Plasma kallikrein (KLKB1), Homo sapiens

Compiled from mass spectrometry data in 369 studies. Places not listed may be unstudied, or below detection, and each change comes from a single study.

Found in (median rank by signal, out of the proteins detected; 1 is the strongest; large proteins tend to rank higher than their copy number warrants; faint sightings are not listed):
- blood plasma (Homo sapiens with Severe acute respiratory syndrome coronavirus 2) [#22 of 290 (1 study)]
- femoral artery [#200 of 3600 (1 study)]
- surgical drain fluid [#140 of 1700 (1 study)]
- aortic valve [#240 of 3800 (1 study)]
- drain fluid [#160 of 1500 (1 study)]
- exhaled breath condensate [#74 of 270 (1 study)]
- mural thrombus [#200 of 1700 (1 study)]
- follicular fluid [#120 of 590 (2 studies, 110 to 120)]
- blood serum [#88 of 320 (35 studies, middle half 70 to 110)]
- wound fluid [#140 of 750 (1 study)]
- exhaled breath condensate (Homo sapiens with Mycobacterium tuberculosis) [#80 of 240 (1 study)]
- nasal secretions [#200 of 1400 (1 study)]
- blood plasma [#100 of 320 (72 studies, middle half 79 to 120)]
- uterine fluid [#290 of 2400 (1 study)]
- bronchoalveolar lavage fluid [#250 of 1800 (3 studies, 210 to 380)]
- sonicate fluid [#260 of 1900 (2 studies, 240 to 280)]
- synovial membrane [#510 of 7000 (1 study)]
- amniotic fluid [#260 of 1700 (2 studies, 210 to 300)]
- gingival crevicular fluid [#180 of 880 (1 study)]
- bronchoalveolar lavage fluid (Homo sapiens with Severe acute respiratory syndrome coronavirus 2) [#170 of 720 (1 study)]
- synovial fluid [#110 of 310 (3 studies, 93 to 120)]
- dermal interstitial fluid [#140 of 480 (1 study)]
- cord blood plasma [#85 of 150 (1 study)]
- lymph node perfusate [#280 of 1500 (1 study)]
- platelet-rich fibrin [#100 of 180 (1 study)]
- cerebrospinal fluid [#220 of 720 (29 studies, middle half 180 to 280)]
- aqueous humor [#230 of 780 (5 studies, 130 to 400)]
- gingival crevicular fluid (Homo sapiens with microbial community) [#410 of 2500 (1 study)]
- seroma fluid [#120 of 210 (1 study)]
- carotid atherosclerotic plaque [#500 of 3000 (2 studies, 250 to 740)]
- bile [#440 of 2000 (2 studies, 350 to 530)]
- carotid artery [#460 of 2200 (1 study)]
- pleura [#780 of 5500 (1 study)]
- blood [#340 of 950 (3 studies, 260 to 1500)]
- mitral valve [#610 of 3000 (1 study)]
- tear fluid [#700 of 3000 (5 studies, 540 to 1600)]
- vitreous humor [#320 of 600 (4 studies, 140 to 350)]
- kidney tubulointerstitium [#1200 of 6800 (1 study)]
- inner annulus fibrosus [#480 of 970 (1 study)]
- head and neck squamous cell carcinoma tumor [#1500 of 9200 (1 study)]
- right atrium [#1200 of 5200 (2 studies, 880 to 1600)]
- intervertebral disc [#630 of 1400 (1 study)]
- sputum [#860 of 2600 (1 study)]
- saliva [#490 of 770 (1 study)]
- anterior lens capsule [#1300 of 5500 (1 study)]
- skin [#1100 of 3400 (9 studies, middle half 1000 to 1700)]
- outer annulus fibrosus [#740 of 1500 (1 study)]
- ECRF24 cells [#1100 of 3300 (1 study)]
- liver metastasis [#1600 of 7000 (1 study)]
- breast [#1200 of 4200 (4 studies, 870 to 1700)]
- ovary [#920 of 2300 (1 study)]
- tear fluid and conjunctival cells [#650 of 1100 (1 study)]
- ovarian carcinoma [#1300 of 4400 (1 study)]
- thoracic aorta [#1700 of 6800 (1 study)]
- pancreatic tumor [#1800 of 8200 (2 studies, 1600 to 2100)]
- lung [#1400 of 4600 (6 studies, 840 to 2300)]
- infrarenal aorta [#1000 of 2300 (1 study)]
- melanoma [#1700 of 6100 (2 studies, 1600 to 1800)]
- meninges [#1100 of 2800 (2 studies, 1000 to 1300)]
- colon submucosa/wall [#1200 of 3000 (1 study)]
- right atrial appendage [#1400 of 3900 (1 study)]
- olfactory mucosa [#1300 of 3300 (1 study)]
- left atrium [#1700 of 5300 (1 study)]
- monocytes [#1300 of 3000 (1 study)]
- colon [#1700 of 4600 (4 studies, 150 to 2600)]
- tumor [#2000 of 6200 (1 study)]
- lymph node [#1200 of 2000 (1 study)]
- skull [#1700 of 4200 (2 studies, 980 to 2500)]
- nasal mucosa [#1700 of 4000 (1 study)]
- visceral adipose tissue [#1200 of 2000 (2 studies, 950 to 1500)]
- kidney [#1700 of 3700 (2 studies, 810 to 2600)]
- thyroid gland [#1800 of 4000 (1 study)]
- naive T cells [#2100 of 5400 (1 study)]
- thrombus [#1200 of 1800 (2 studies, 790 to 1600)]
- thyroid [#1200 of 1900 (1 study)]
- seminal vesicle [#1200 of 1800 (1 study)]
- colon mucosa [#1900 of 4600 (2 studies, 1600 to 2200)]
- craniopharyngioma [#2100 of 5300 (1 study)]
- fibroblastic foci [#1500 of 2700 (1 study)]
- hepatocytes [#2100 of 5100 (1 study)]
- tonsil [#2100 of 5000 (1 study)]
- hepatocyte spheroids [#1900 of 3700 (1 study)]
- urinary bladder [#2100 of 4600 (1 study)]
- ovarian tumor [#2700 of 7300 (3 studies, 2200 to 3900)]
- breast tumor [#2100 of 4100 (3 studies, 1900 to 4000)]
- liver [#2300 of 4900 (10 studies, middle half 1400 to 3000)]
- WI-38 cells [#1700 of 2500 (1 study)]
- muscle-tendon tissue [#1900 of 3000 (1 study)]
- metastatic pancreatic ductal adenocarcinoma tumor [#3000 of 7000 (1 study)]
- skull bone marrow [#2300 of 4300 (1 study)]
- adrenal gland [#3000 of 6900 (2 studies, 2700 to 3300)]
- heart left ventricle [#2900 of 6800 (2 studies, 2600 to 3300)]
- pancreatic neuroendocrine neoplasm [#3000 of 7000 (1 study)]
- colorectal tumor [#3300 of 8000 (2 studies, 2800 to 3900)]
- pancreatic stroma [#2800 of 5300 (1 study)]
- heart [#2600 of 4300 (2 studies, 2400 to 2700)]
- medulloblastoma tumor [#3600 of 8300 (1 study)]
- occipital artery [#2600 of 4200 (1 study)]
- kidney tubules [#2900 of 5000 (1 study)]
- esophagus [#3200 of 5900 (2 studies, 2400 to 4000)]
- lung tumor [#3500 of 6600 (3 studies, 1800 to 4900)]
- left ventricle [#3200 of 5600 (4 studies, 2400 to 4200)]
- medulloblastoma [#3900 of 7700 (2 studies, 3600 to 4200)]
- vertebra [#3400 of 5700 (1 study)]
- cortical organoids [#3200 of 4900 (1 study)]
- exocrine pancreas parenchyma [#3800 of 5900 (1 study)]
- liver spheroids [#3800 of 5900 (1 study)]
- SW620 cells [#4300 of 7200 (1 study)]
- pelvis [#3800 of 5400 (1 study)]
- soleus muscle [#3900 of 5800 (1 study)]
- kidney cortex [#4100 of 6200 (1 study)]
- A375 cells [#5000 of 9000 (1 study)]
- foreskin fibroblasts [#5400 of 9000 (1 study)]

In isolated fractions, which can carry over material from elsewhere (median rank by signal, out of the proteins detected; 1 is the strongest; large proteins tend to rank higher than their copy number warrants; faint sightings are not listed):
- pericardial fluid, depleted of abundant proteins [#46 of 380 (1 study)]
- blood plasma, depleted of abundant proteins [#55 of 500 (36 studies, middle half 47 to 65)]
- ascites, depleted of abundant proteins [#53 of 420 (1 study)]
- blood serum, depleted of abundant proteins [#59 of 440 (18 studies, middle half 47 to 65)]
- blood plasma, depleted of abundant proteins (Homo sapiens with Salmonella enterica) [#56 of 350 (1 study)]
- blood plasma, bead-enriched proteins [#48 of 240 (1 study)]
- blood serum, extracellular vesicles [#76 of 580 (2 studies, 63 to 88)]
- synovial fluid, depleted of abundant proteins [#59 of 350 (1 study)]
- blood serum, pH 7 aqueous phase fraction [#42 of 170 (1 study)]
- blood plasma, extracellular vesicles (Mus musculus with Homo sapiens with Plasmodium vivax) [#52 of 250 (1 study)]
- blood serum, extracellular vesicles (Homo sapiens with Mycobacterium tuberculosis) [#67 of 390 (1 study)]
- ascites, soluble fraction [#72 of 380 (1 study)]
- cerebrospinal fluid, depleted of abundant proteins [#150 of 1500 (2 studies, 120 to 170)]
- cerebrospinal fluid, bead-enriched fraction [#120 of 880 (1 study)]
- leukocyte- and platelet-rich fibrin, culture medium [#130 of 900 (1 study)]
- ascites, extracellular vesicles [#240 of 1600 (2 studies)]
- amniotic fluid, depleted of abundant proteins (Homo sapiens with Human cytomegalovirus) [#220 of 960 (1 study)]
- kidney machine perfusate, depleted of abundant proteins [#170 of 600 (1 study)]
- platelets, secretome [#320 of 1900 (1 study)]
- cerebrospinal fluid, extracellular vesicles [#280 of 1300 (1 study)]
- hemodialysis filter membrane eluate, eluate [#280 of 1000 (1 study)]
- primary NK cells, extracellular vesicles [#450 of 1700 (1 study)]
- breast fibroblasts, extracellular vesicles [#530 of 1900 (1 study)]

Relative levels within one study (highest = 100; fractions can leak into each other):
- hepatocytes 100
- skull 100, vertebra 51, pelvis 42
- stromal vascular fraction 100, white adipose tissue 70
- fractions of blood plasma: depleted of abundant proteins 100, whole 39, extracellular vesicles 27

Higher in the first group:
- MIS-C fully recovered vs MIS-C acute stage, in blood plasma of children: 2.4x (n=8)
- 0.1% blood spike-in vs no blood, in cerebrospinal fluid from human donors: 1.5x (n=4)
- 1% blood spike-in vs no blood, in cerebrospinal fluid from human donors: 2.4x (n=4)
- subarachnoid hemorrhage vs control, in cerebrospinal fluid from human patients: 2.2x (n=4)
- embryoid body differentiation vs undifferentiated stem cells, in embryoid bodies differentiated from human H9 embryonic stem cells vs human H9 embryonic stem cells: 2x (n=3)
- embryoid body differentiation vs undifferentiated stem cells, in embryoid bodies differentiated from human HS980 embryonic stem cells vs human HS980 embryonic stem cells: 2.5x (n=3)
- ATTR amyloidosis vs AL amyloidosis, in formalin-fixed paraffin-embedded endomyocardial biopsies from human heart: 1.9x (n=28)
- non-peripartum cardiomyopathy vs healthy donors, in left ventricular myocardium of adult women: 1.8x (n=4)
- aneurysm tissue without thrombus vs control aorta, in infrarenal abdominal aorta tissue from human adults: 4x (n=5)
- 7 days after wounding vs 1 day after wounding, in full-thickness skin biopsies from leg wounds of healthy older adults: 1.3x (n=14)
- Pladienolide B (1.5 nM, 48 h) vs untreated, in human SW620 colorectal adenocarcinoma cells: 1.5x (n=3)
- CKD stage 3 vs healthy controls, in urine of adult people: 6x (n=6)
- CKD stage 5 vs healthy controls, in urine of adult people: 59x (n=6)
- CKD stage 5 vs CKD stage 1, in urine of adult people: 11x (n=9)
- recipients 4 weeks after transplantation vs donors before transplantation, in urine of people in living kidney transplantation: 6.9x (n=23)
- reconditioning with whole blood vs decellularized, in tissue-engineered human veins: 3.2x (n=15)
- proliferative diabetic retinopathy vs idiopathic epiretinal membrane, in vitreous humor of patients undergoing vitrectomy, depleted of abundant proteins: 2.2x (n=4)
- proliferative diabetic retinopathy vs age-related macular degeneration, in vitreous humor of patients undergoing vitrectomy, depleted of abundant proteins: 3.2x (n=3)

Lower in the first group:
- PR8 wild-type influenza A virus infection vs mock, in human A549 cells: 1.9x (n=6)
- adrenocortical tumour vs normal adrenal tissue, in adrenal gland tissue from children: 2.5x (n=32)
- MIS-C acute stage vs febrile viral infection, in blood plasma of children: 2.3x (n=16)
- 7 days storage vs immediate processing, citrate tube, in large extracellular vesicles isolated from blood plasma of healthy adults: 190x (n=3)
- severe vs mild COVID-19, in extracellular vesicles isolated from human blood plasma: 2.1x (n=8)
- COVID-19 patients vs healthy controls, in high-abundance-protein-depleted serum from adult humans: 1.6x (n=7)
- ARDS vs healthy controls, in serum from human adults: 2.2x (n=5)
- ventilator-associated pneumonia vs healthy controls, in serum from human adults: 1.7x (n=4)
- triple-negative breast tumor vs matched adjacent non-tumor tissue, in surgically resected breast tissue from patients with triple-negative breast cancer: 3.2x (n=9)
- colorectal adenocarcinoma vs matched benign colonic mucosa, in colorectal adenocarcinoma tissue of colorectal cancer patients vs colonic mucosa of colorectal cancer patients: 1.5x (n=15)
- 10 µM tebufenpyrad vs DMSO solvent control, 24 h, in culture medium of differentiated human HepaRG cells: 6.1x (n=3)
- hepatocellular carcinoma tumor vs adjacent non-tumorous liver, in immune cell-depleted cell pellets (tumor, hepatocyte and stromal cells) from liver tissue of patients with hepatocellular carcinoma: 1.9x (n=29)
- severe alcohol-related hepatitis vs healthy liver, in RIPA-soluble protein fraction of human liver tissue: 3.8x (n=11)
- alcohol-related cirrhosis vs healthy liver, in RIPA-soluble protein fraction of human liver tissue: 3.7x (n=11)
- lung tumor vs normal tumor-adjacent tissue, in lung tissue of non-small cell lung cancer patients: 1.6x (n=25)
- postoperative leakage vs no leakage, day 3 after surgery, in postoperative abdominal drain fluid from patients after pancreatic surgery: 2x (n=14)

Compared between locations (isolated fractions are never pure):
- anion exchange late peak vs protein extract, in guanidine-HCl extracts of thoracic aortic aneurysm tissue from patients: 3.9x lower (n=4)
- EV-rich SEC fraction vs bulk protein SEC fraction, in Homo sapiens ascites: 6.6x lower (n=12)
- immune-enriched vs tumor-enriched cellular neighborhood, in archival FFPE triple-negative breast cancer tissue, laser-microdissected cellular neighborhoods: 2.6x higher (n=4)
- nucleus vs cytosol, resting cells, in Homo sapiens CD4+ T cells: 1.9x higher (n=3)
- cerebrospinal fluid vs blood plasma, medulloblastoma patients, in Homo sapiens extracellular vesicles: 1.9x lower (n=3)
- hepatic stellate cells vs hepatocytes, in Homo sapiens: quantified only in Hepatocytes (n=3)
- liver sinusoidal endothelial cells vs hepatocytes, in Homo sapiens: quantified only in Hepatocytes (n=3)
- stroma vs tumor epithelium, in Homo sapiens: 5x higher (n=15)
- red blood cells vs dermal interstitial fluid, in Homo sapiens: 19x lower (n=5)
- skull vs pelvis, in Homo sapiens: 2.3x higher (n=15)
- skull vs vertebra, in Homo sapiens: 1.8x higher (n=15)
- subacromial bursa vs supraspinatus tendon, in Homo sapiens: 1.9x lower (n=7)